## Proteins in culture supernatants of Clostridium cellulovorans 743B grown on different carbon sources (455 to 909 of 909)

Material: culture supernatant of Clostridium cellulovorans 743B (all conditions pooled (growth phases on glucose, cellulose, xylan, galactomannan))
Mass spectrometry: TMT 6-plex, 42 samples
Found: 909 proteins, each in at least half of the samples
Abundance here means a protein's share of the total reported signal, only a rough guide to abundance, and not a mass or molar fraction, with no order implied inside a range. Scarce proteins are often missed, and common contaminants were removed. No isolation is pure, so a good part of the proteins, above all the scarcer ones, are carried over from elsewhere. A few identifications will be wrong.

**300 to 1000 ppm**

| id | protein |
| --- | --- |
| 302576390 | Aspartyl aminopeptidase |
| 302576394 | diaminopimelate decarboxylase |
| 302576644 | methyl-accepting chemotaxis sensory transducer |
| 302576798 | pyridoxamine 5'-phosphate oxidase-related FMN-binding |
| 302577022 | shikimate 5-dehydrogenase |
| 302577102 | P-loop ATPase |
| 302577110 | Lytic transglycosylase catalytic |
| 302577153 | GTP-binding protein LepA |
| 302577330 | tRNA synthetase class II (D K and N) |
| 302577386 | V-type sodium ATP synthase subunit G |
| 302577389 | H+transporting two-sector ATPase E subunit |
| 302577393 | H+transporting two-sector ATPase alpha/beta subunit central region |
| 302577443 | flagellar basal-body rod protein FlgB |
| 302577447 | flagellar motor switch protein FliG |
| 302577492 | alanine racemase domain protein |
| 302577516 | protein of unknown function DUF150 |
| 302577535 | protein of unknown function DUF1565 |
| 302577567 | RNA-metabolising metallo-beta-lactamase |
| 302577571 | peptidase U32 |
| 302577602 | DNA-directed RNA polymerase, omega subunit |
| 302577626 | ribosomal protein L32 |
| 302577888 | phenylalanyl-tRNA synthetase, alpha subunit |
| 302577989 | 4-deoxy-L-threo-5-hexosulose-uronate ketol-isomerase |
| 302578293 | Xylan 1,4-beta-xylosidase |
| 302578330 | hypothetical protein Clocel_2638 |
| 302578497 | thiamine biosynthesis protein ThiC |
| 302578500 | Carbohydrate-binding CenC domain protein |
| 302578561 | phosphotransferase system PTS lactose/cellobiose-specific IIA subunit |
| 302578594 | helix-turn-helix domain protein |
| 302578795 | Hemolysin-type calcium-binding region |
| 302579367 | translation initiation factor IF-1 |
| 302579693 | ornithine carbamoyltransferase |
| 302579698 | acetylornithine and succinylornithine aminotransferase |
| 302579790 | malonyl CoA-acyl carrier protein transacylase |
| 302579840 | NADPH-dependent FMN reductase |
| 302579899 | transcriptional regulator, MerR family |
| 302579932 | Endonuclease I |
| 302579997 | acyl-ACP thioesterase |

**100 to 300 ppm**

| gene or accession | description |
| --- | --- |
| 302575785 | DNA gyrase, B subunit |
| 302575851 | transcriptional regulator, DeoR family |
| 302575856 | 3-dehydroquinate dehydratase, type II |
| 302575866 | 5,10-methylenetetrahydrofolate reductase |
| 302575893 | Domain of unknown function DUF1836 |
| 302575903 | 2C-methyl-D-erythritol 2,4-cyclodiphosphate synthase |
| 302575935 | hypothetical protein Clocel_0159 |
| 302575958 | hypothetical protein Clocel_0185 |
| 302576062 | Methyltransferase type 12 |
| 302576092 | 3D domain-containing protein |
| 302576109 | degV family protein |
| 302576111 | anaerobic ribonucleoside-triphosphate reductase |
| 302576112 | anaerobic ribonucleoside-triphosphate reductase activating protein |
| 302576143 | hypothetical protein Clocel_0375 |
| 302576160 | fumarate hydratase, class II |
| 302576195 | hypothetical protein Clocel_0430 |
| 302576198 | hypothetical protein Clocel_0433 |
| 302576214 | hypothetical protein Clocel_0450 |
| 302576276 | extracellular solute-binding protein family 1 |
| 302576302 | methyl-accepting chemotaxis sensory transducer |
| 302576310 | hypothetical protein Clocel_0549 |
| 302576352 | peptide methionine sulfoxide reductase |
| 302576399 | Fibronectin type III domain protein |
| 302576426 | CBS domain containing protein |
| 302576430 | hypothetical protein Clocel_0671 |
| 302576434 | hypothetical protein Clocel_0675 |
| 302576444 | thiazole biosynthesis family protein |
| 302576452 | D-alanine/D-alanine ligase |
| 302576468 | tRNA/rRNA methyltransferase (SpoU) |
| 302576510 | hypothetical protein Clocel_0752 |
| 302576525 | protein of unknown function DUF955 |
| 302576568 | transcription activator effector binding |
| 302576627 | periplasmic binding protein |
| 302576663 | Cellulase |
| 302576670 | Cellulase |
| 302576672 | CARDB domain protein |
| 302576729 | hypothetical protein Clocel_0975 |
| 302576737 | glycoside hydrolase family 5 |
| 302576744 | hypothetical protein Clocel_0991 |
| 302576751 | Dockerin type 1 |
| 302576763 | Pectate lyase/Amb allergen |
| 302576764 | Ig domain protein group 2 domain protein |
| 302576772 | glycoside hydrolase family 1 |
| 302576925 | hypothetical protein Clocel_1181 |
| 302576930 | protein of unknown function UPF0047 |
| 302576935 | Extracellular ligand-binding receptor |
| 302576950 | 7-cyano-7-deazaguanine reductase |
| 302576951 | exsB protein |
| 302576986 | extracellular solute-binding protein family 1 |
| 302576998 | class II aldolase/adducin family protein |
| 302577031 | hypothetical protein Clocel_1289 |
| 302577061 | acetolactate synthase, small subunit |
| 302577065 | acetolactate synthase, large subunit, biosynthetic type |
| 302577079 | diacylglycerol kinase catalytic region |
| 302577092 | DEAD/DEAH box helicase domain protein |
| 302577097 | oligopeptide/dipeptide ABC transporter, ATPase subunit |
| 302577098 | oligopeptide/dipeptide ABC transporter, ATPase subunit |
| 302577103 | Cupin 2 conserved barrel domain protein |
| 302577135 | LPXTG-motif cell wall anchor domain protein |
| 302577158 | chaperone protein DnaJ |
| 302577159 | ribosomal protein L11 methyltransferase |
| 302577182 | RNA modification enzyme, MiaB family |
| 302577184 | ribosomal protein S21 |
| 302577190 | cytidine deaminase |
| 302577193 | hypothetical protein Clocel_1452 |
| 302577202 | protein of unknown function DUF34 |
| 302577269 | L-lactate dehydrogenase |
| 302577272 | gamma-glutamyl phosphate reductase |
| 302577316 | hypothetical protein Clocel_1580 |
| 302577334 | NAD+ synthetase |
| 302577356 | nicotinate phosphoribosyltransferase |
| 302577401 | hypothetical protein Clocel_1669 |
| 302577406 | peptidase M18 aminopeptidase I |
| 302577413 | hypothetical protein Clocel_1681 |
| 302577429 | flagellar motor switch protein FliM |
| 302577432 | FlgN family protein |
| 302577434 | flagellar hook-associated protein 3 |
| 302577435 | protein of unknown function DUF180 |
| 302577437 | flagellar protein FlaG protein |
| 302577455 | flagellar FlbD family protein |
| 302577458 | flagellar basal body-associated protein FliL |
| 302577483 | UDP-N-acetylmuramyl-tripeptide synthetase |
| 302577495 | DivIVA domain |
| 302577499 | Uracil phosphoribosyltransferase |
| 302577505 | GTP-sensing pleiotropic transcriptional repressor CodY |
| 302577508 | uridylate kinase |
| 302577521 | ribosome-binding factor A |
| 302577559 | FeS cluster assembly scaffold protein NifU |
| 302577563 | protein of unknown function DUF965 |
| 302577578 | cell division protein FtsZ |
| 302577590 | phosphate uptake regulator, PhoU |
| 302577600 | protein of unknown function DUF370 |
| 302577610 | serine/threonine protein kinase with PASTA sensor(s) |
| 302577620 | H+-ATPase subunit H |
| 302577628 | acyl carrier protein |
| 302577632 | signal recognition particle-docking protein FtsY |
| 302577635 | ribosomal protein S16 |
| 302577680 | aminotransferase class I and II |
| 302577681 | iron-containing alcohol dehydrogenase |
| 302577711 | aminotransferase class I and II |
| 302577733 | hypothetical protein Clocel_2002 |
| 302577746 | aspartyl-tRNA synthetase |
| 302577748 | uncharacterized conserved protein UCP033563 |
| 302577772 | purine nucleoside phosphorylase I, inosine and guanosine-specific |
| 302577773 | pyrimidine-nucleoside phosphorylase |
| 302577790 | aminotransferase class I and II |
| 302577792 | metal dependent phosphohydrolase |
| 302577795 | MiaB-like tRNA modifying enzyme YliG |
| 302577805 | protein-export membrane protein SecF |
| 302577819 | ACT domain-containing protein |
| 302577832 | GTP-binding proten HflX |
| 302577840 | spermidine synthase |
| 302577849 | UTP-glucose-1-phosphate uridylyltransferase |
| 302577860 | flavodoxin |
| 302577870 | cytidylate kinase |
| 302577877 | ornithine carbamoyltransferase |
| 302577878 | acetylglutamate kinase |
| 302577889 | anthranilate synthase |
| 302577890 | tryptophan synthase, alpha subunit |
| 302577893 | Indole-3-glycerol-phosphate synthase |
| 302577895 | quinolinate synthetase complex, A subunit |
| 302577897 | nicotinate-nucleotide pyrophosphorylase |
| 302577902 | protein of unknown function DUF28 |
| 302577922 | hypothetical protein Clocel_2193 |
| 302577925 | oxidoreductase domain protein |
| 302577934 | uroporphyrin-III C-methyltransferase |
| 302577935 | porphobilinogen deaminase |
| 302577953 | cobalamin (vitamin B12) biosynthesis CbiX protein |
| 302577969 | acetyl esterase |
| 302577977 | Altronate dehydratase |
| 302577981 | glycoside hydrolase family 28 |
| 302577982 | major facilitator superfamily MFS_1 |
| 302578010 | glycoside hydrolase family 11 |
| 302578054 | hypothetical protein Clocel_2348 |
| 302578067 | Hemolysin-type calcium-binding region |
| 302578093 | Nucleotidyl transferase |
| 302578096 | protein of unknown function DUF115 |
| 302578178 | transcriptional regulator, BadM/Rrf2 family |
| 302578179 | thiamine biosynthesis/tRNA modification protein ThiI |
| 302578184 | 2,4-diaminobutyrate 4-transaminase |
| 302578273 | hypothetical protein Clocel_2573 |
| 302578322 | phosphopantetheine-binding |
| 302578348 | RDD domain containing protein |
| 302578352 | glutamate synthase, NADH/NADPH, small subunit |
| 302578393 | peptidase S8 and S53 subtilisin kexin sedolisin |
| 302578398 | Cna B domain protein |
| 302578434 | GTP-binding protein Obg/CgtA |
| 302578439 | Protein of unknown function DUF2344 |
| 302578447 | septum site-determining protein MinD |
| 302578465 | two component transcriptional regulator, winged helix family |
| 302578474 | hypothetical protein Clocel_2789 |
| 302578504 | cellulosome anchoring protein cohesin region |
| 302578538 | transcriptional regulator, TetR family |
| 302578557 | homoserine kinase |
| 302578641 | GMP synthase, large subunit |
| 302578657 | CoA-binding domain protein |
| 302578728 | ATP synthase F1, gamma subunit |
| 302578730 | ATP synthase F1, delta subunit |
| 302578749 | ribosomal protein L31 |
| 302578784 | toxic anion resistance family protein |
| 302578805 | Radical SAM domain protein |
| 302578813 | peptidase C45 acyl-coenzyme A:6-aminopenicillanic acid acyl-transferase |
| 302578946 | Ricin B lectin |
| 302578977 | phenazine biosynthesis protein PhzF family |
| 302578984 | COMC family protein |
| 302579004 | GDSL family lipase |
| 302579047 | LPXTG-motif cell wall anchor domain protein |
| 302579051 | hypothetical protein Clocel_3384 |
| 302579093 | NUDIX hydrolase |
| 302579123 | Heavy metal transport/detoxification protein |
| 302579127 | ABC transporter related |
| 302579176 | Peptidase M15A |
| 302579295 | ABC transporter related |
| 302579315 | Xylan 1,4-beta-xylosidase |
| 302579330 | phosphoglucosamine mutase |
| 302579331 | TrpR like protein, YerC/YecD |
| 302579346 | Citrate synthase |
| 302579372 | ribosomal protein L15 |
| 302579387 | ribosomal protein S19 |
| 302579406 | ribosomal protein L33 |
| 302579415 | hypothetical protein Clocel_3757 |
| 302579435 | UDP-N-acetylmuramoylalanine/D-glutamate ligase |
| 302579441 | putative transcriptional acitvator, Baf family |
| 302579444 | hypoxanthine phosphoribosyltransferase |
| 302579465 | ribose-phosphate pyrophosphokinase |
| 302579466 | UDP-N-acetylglucosamine pyrophosphorylase |
| 302579469 | UDP-N-acetylmuramate/alanine ligase |
| 302579523 | helix-turn-helix domain protein |
| 302579524 | hypothetical protein Clocel_3870 |
| 302579576 | imidazole glycerol phosphate synthase, glutamine amidotransferase subunit |
| 302579672 | 4-oxalocrotonate tautomerase family enzyme |
| 302579673 | Carbohydrate kinase, FGGY-like |
| 302579676 | hypothetical protein Clocel_4025 |
| 302579687 | ABC transporter related |
| 302579715 | ABC transporter related |
| 302579717 | extracellular solute-binding protein family 1 |
| 302579724 | hypothetical protein Clocel_4074 |
| 302579737 | Aldose 1-epimerase |
| 302579739 | UDP-glucose 4-epimerase |
| 302579765 | exodeoxyribonuclease III Xth |
| 302579809 | protein of unknown function DUF1696 |
| 302579811 | Beta-ketoacyl-acyl-carrier-protein synthase III |
| 302579822 | acetolactate synthase, small subunit |
| 302579865 | Peroxiredoxin |
| 302579957 | gamma-glutamyl phosphate reductase |
| 302579982 | UDP-N-acetylglucosamine 1-carboxyvinyltransferase |
| 302580009 | hypothetical protein Clocel_4364 |
| 302580010 | ribosomal protein S18 |
| 302580026 | glucose inhibited division protein A |
| 302580027 | tRNA modification GTPase TrmE |

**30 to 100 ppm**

| gene or accession | name |
| --- | --- |
| 302575780 | chromosomal replication initiator protein DnaA |
| 302575789 | protein of unknown function UPF0182 |
| 302575800 | hypothetical protein Clocel_0022 |
| 302575814 | two component transcriptional regulator, AraC family |
| 302575816 | binding-protein-dependent transport systems inner membrane component |
| 302575828 | uncharacterized protein family UPF0133 |
| 302575840 | Carboxypeptidase Taq |
| 302575849 | peptidase M42 family protein |
| 302575879 | PSP1 domain protein |
| 302575900 | OmpA/MotB domain protein |
| 302575902 | Domain of unknown function DUF1836 |
| 302575921 | secretion protein HlyD family protein |
| 302575968 | hypothetical protein Clocel_0196 |
| 302576030 | Cof-like hydrolase |
| 302576098 | ATPase-like, ParA/MinD |
| 302576114 | transcriptional regulator, ArsR family |
| 302576127 | excinuclease ABC, A subunit |
| 302576163 | RNA methyltransferase, TrmA family |
| 302576384 | UvrD/REP helicase |
| 302576387 | hypothetical protein Clocel_0628 |
| 302576408 | tryptophanyl-tRNA synthetase |
| 302576425 | peptide chain release factor 3 |
| 302576438 | Protein of unknown function DUF2225 |
| 302576441 | thiamine-phosphate pyrophosphorylase |
| 302576467 | Cof-like hydrolase |
| 302576469 | degV family protein |
| 302576494 | hypothetical protein Clocel_0735 |
| 302576509 | DNA-cytosine methyltransferase |
| 302576524 | helix-turn-helix domain protein |
| 302576703 | HAD-superfamily hydrolase, subfamily IA, variant 1 |
| 302576770 | glycoside hydrolase family 1 |
| 302576884 | iron-containing alcohol dehydrogenase |
| 302576956 | nitroreductase |
| 302576994 | transcriptional regulator, ArsR family |
| 302577008 | alanine racemase |
| 302577014 | cell division ATP-binding protein FtsE |
| 302577015 | protein of unknown function DUF214 |
| 302577094 | protein of unknown function DUF896 |
| 302577095 | binding-protein-dependent transport systems inner membrane component |
| 302577119 | AIR synthase related protein domain protein |
| 302577120 | non-canonical purine NTP pyrophosphatase, rdgB/HAM1 family |
| 302577180 | Radical SAM domain protein |
| 302577191 | GTP-binding protein Era |
| 302577294 | orotate phosphoribosyltransferase |
| 302577305 | ATP-dependent protease La |
| 302577332 | ribonucleoside-diphosphate reductase, adenosylcobalamin-dependent |
| 302577333 | protein of unknown function DUF327 |
| 302577337 | glycosyl transferase group 1 |
| 302577351 | phosphoribosylaminoimidazolecarboxamide formyltransferase/IMP cyclohydrolase |
| 302577352 | phosphoribosylamine/glycine ligase |
| 302577354 | Nucleoside-diphosphate kinase |
| 302577360 | cell division protein FtsA |
| 302577361 | amidohydrolase |
| 302577390 | H+transporting two-sector ATPase C (AC39) subunit |
| 302577391 | Vacuolar H+transporting two-sector ATPase F subunit |
| 302577446 | flagellar M-ring protein FliF |
| 302577453 | flagellar operon protein |
| 302577476 | hypothetical protein Clocel_1744 |
| 302577480 | S-adenosyl-methyltransferase MraW |
| 302577504 | DNA topoisomerase I |
| 302577514 | 1-hydroxy-2-methyl-2-(E)-butenyl 4-diphosphate synthase |
| 302577518 | protein of unknown function DUF448 |
| 302577522 | phosphoesterase RecJ domain protein |
| 302577524 | riboflavin biosynthesis protein RibF |
| 302577529 | aspartate kinase |
| 302577565 | protein of unknown function DUF1292 |
| 302577574 | twitching motility protein |
| 302577601 | guanylate kinase |
| 302577605 | peptide deformylase |
| 302577614 | ribosomal protein L28 |
| 302577625 | protein of unknown function DUF177 |
| 302577627 | fatty acid/phospholipid synthesis protein PlsX |
| 302577634 | signal recognition particle protein |
| 302577637 | 16S rRNA processing protein RimM |
| 302577670 | hemolysin A |
| 302577672 | arginine repressor, ArgR |
| 302577709 | single-strand binding protein/Primosomal replication protein n |
| 302577717 | Hsp33 protein |
| 302577725 | hypothetical protein Clocel_1993 |
| 302577738 | ribosomal protein L35 |
| 302577743 | glutamyl-tRNA(Gln) amidotransferase, B subunit |
| 302577744 | glutamyl-tRNA(Gln) amidotransferase, A subunit |
| 302577769 | NUDIX hydrolase |
| 302577780 | RNA polymerase, sigma-24 subunit, ECF subfamily |
| 302577793 | recA protein |
| 302577800 | Hydroxyacylglutathione hydrolase |
| 302577801 | D-tyrosyl-tRNA(Tyr) deacylase |
| 302577807 | Radical SAM domain protein |
| 302577810 | preprotein translocase, YajC subunit |
| 302577811 | queuine tRNA-ribosyltransferase |
| 302577829 | Peptidoglycan glycosyltransferase |
| 302577856 | MutS2 family protein |
| 302577891 | tryptophan synthase, beta subunit |
| 302577924 | acylneuraminate cytidylyltransferase |
| 302577938 | nicotinate-nucleotide/dimethylbenzimidazole phosphoribosyltransferase |
| 302577941 | Precorrin-8X methylmutase |
| 302577942 | ATP:corrinoid adenosyltransferase BtuR/CobO/CobP |
| 302577956 | precorrin-2 C20-methyltransferase |
| 302577984 | Xylose isomerase domain-containing protein TIM barrel |
| 302577986 | PfkB domain protein |
| 302578086 | flagellin domain protein |
| 302578091 | N-acetylneuraminate synthase |
| 302578137 | hypothetical protein Clocel_2436 |
| 302578197 | YhgE/Pip C-terminal domain protein |
| 302578202 | threonine dehydratase |
| 302578203 | hypothetical protein Clocel_2503 |
| 302578263 | hypothetical protein Clocel_2563 |
| 302578295 | inner-membrane translocator |
| 302578296 | ABC transporter related |
| 302578327 | phosphopantetheine-binding |
| 302578329 | 3-Oxoacyl-(acyl-carrier-protein (ACP)) synthase III domain-containing protein |
| 302578345 | RNA methyltransferase, TrmA family |
| 302578372 | ferrous iron transport protein B |
| 302578385 | Sialate O-acetylesterase |
| 302578440 | Radical SAM domain protein |
| 302578452 | rod shape-determining protein MreC |
| 302578459 | CMP/dCMP deaminase zinc-binding |
| 302578482 | GTP cyclohydrolase I |
| 302578484 | Dockerin type 1 |
| 302578527 | 6,7-dimethyl-8-ribityllumazine synthase |
| 302578546 | methylglyoxal synthase |
| 302578553 | hypothetical protein Clocel_2870 |
| 302578571 | regulatory protein MarR |
| 302578679 | 3-phosphoshikimate 1-carboxyvinyltransferase |
| 302578693 | NUDIX hydrolase |
| 302578701 | dTDP-4-dehydrorhamnose 3,5-epimerase |
| 302578720 | cell shape determining protein, MreB/Mrl family |
| 302578731 | ATP synthase F0, B subunit |
| 302578751 | transcription termination factor Rho |
| 302578793 | dihydrodipicolinate synthase |
| 302578807 | hypothetical protein Clocel_3130 |
| 302578819 | protein of unknown function DUF201 |
| 302578862 | heat shock protein DnaJ domain protein |
| 302578957 | formylmethionine deformylase |
| 302579056 | histidyl-tRNA synthetase |
| 302579095 | hybrid cluster protein |
| 302579121 | methyl-accepting chemotaxis sensory transducer with Cache sensor |
| 302579126 | Na+ ABC transporter, NatB |
| 302579148 | isochorismatase hydrolase |
| 302579153 | glycoside hydrolase family 2 sugar binding |
| 302579186 | hypothetical protein Clocel_3522 |
| 302579275 | protein of unknown function DUF303 acetylesterase |
| 302579285 | protein of unknown function DUF181 |
| 302579292 | hypothetical protein Clocel_3633 |
| 302579342 | deoxyuridine 5'-triphosphate nucleotidohydrolase Dut |
| 302579354 | putative cinnamoyl ester hydrolase |
| 302579410 | RNA methyltransferase, TrmH family, group 3 |
| 302579414 | PilT protein domain protein |
| 302579419 | ATP:guanido phosphotransferase |
| 302579420 | UvrB/UvrC protein |
| 302579454 | RNA-binding S4 domain protein |
| 302579473 | HAD-superfamily hydrolase, subfamily IA, variant 3 |
| 302579474 | hypothetical protein Clocel_3816 |
| 302579510 | ABC transporter related |
| 302579547 | asparagine synthase (glutamine-hydrolyzing) |
| 302579563 | quorum-sensing autoinducer 2 (AI-2), LuxS |
| 302579574 | imidazoleglycerol phosphate synthase, cyclase subunit |
| 302579577 | Imidazoleglycerol-phosphate dehydratase |
| 302579605 | small GTP-binding protein |
| 302579697 | N-acetyl-gamma-glutamyl-phosphate reductase |
| 302579704 | LPXTG-motif cell wall anchor domain protein |
| 302579736 | transcriptional regulator, LacI family |
| 302579760 | peptidase S8 and S53 subtilisin kexin sedolisin |
| 302579771 | Radical SAM domain protein |
| 302579783 | acetyl-CoA carboxylase, carboxyl transferase, alpha subunit |
| 302579785 | acetyl-CoA carboxylase, biotin carboxylase |
| 302579787 | acetyl-CoA carboxylase, biotin carboxyl carrier protein |
| 302579793 | 3-oxoacyl-(acyl-carrier-protein) synthase III |
| 302579794 | regulatory protein MarR |
| 302579823 | acetolactate synthase, large subunit, biosynthetic type |
| 302579912 | UDP-glucuronosyl/UDP-glucosyltransferase |
| 302579924 | aldo/keto reductase |
| 302579985 |  |
| 302580020 | parB-like partition protein |
| 302580022 | parB-like partition protein |
| 302580023 | methyltransferase GidB |

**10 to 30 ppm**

| gene or accession | protein |
| --- | --- |
| 302575791 | protein of unknown function DUF1667 |
| 302575939 | hypothetical protein Clocel_0163 |
| 302576090 | hydrolase, TatD family |
| 302576267 | homocysteine S-methyltransferase |
| 302576863 | Site-specific DNA-methyltransferase (adenine-specific) |
| 302577029 | degV family protein |
| 302577148 | DNA polymerase III, delta subunit |
| 302577387 | V-type ATPase 116 kDa subunit |
| 302577419 | aminotransferase class IV |
| 302577475 | Oleoyl-(acyl-carrier-protein) hydrolase |
| 302577629 | ribonuclease III |
| 302577723 | dihydroxyacetone kinase, DhaK subunit |
| 302577768 | transcriptional repressor, LexA family |
| 302577955 | precorrin-4 C11-methyltransferase |
| 302577999 | amino acid adenylation domain protein |
| 302578090 | UDP-N-acetyl-D-glucosamine 2-epimerase, UDP-hydrolysing |
| 302578189 | amino acid adenylation domain protein |
| 302578215 | arsenate reductase and related |
| 302578445 | hypothetical protein Clocel_2760 |
| 302578544 | Ppx/GppA phosphatase |
| 302578563 | PTS system, lactose/cellobiose family IIC subunit |
| 302578570 | ABC transporter transmembrane region |
| 302578593 | helix-turn-helix domain protein |
| 302578726 | ATPase, F1 complex, delta/epsilon subunit-like |
| 302578777 | protein of unknown function DUF291 |
| 302578874 | binding-protein-dependent transport systems inner membrane component |
| 302578952 | UDP-N-acetylmuramoylalanine/D-glutamate ligase |
| 302579334 | FAD-dependent pyridine nucleotide-disulphide oxidoreductase |
| 302579526 | glutamate racemase |
| 302579784 | acetyl-CoA carboxylase, carboxyl transferase, beta subunit |
| 302580021 | sporulation initiation inhibitor protein soj |